Lrrc14b – Leucine-rich repeat-containing protein 14B, Mus musculus

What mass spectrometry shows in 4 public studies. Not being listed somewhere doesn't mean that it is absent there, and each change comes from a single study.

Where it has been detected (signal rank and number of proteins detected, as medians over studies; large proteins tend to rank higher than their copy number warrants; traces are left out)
- quadriceps muscle  #2500 of 4000 (1 study)
- soleus muscle  #3100 of 5000 (2 studies, 2500 to 3600)
- heart  #3900 of 6000 (1 study)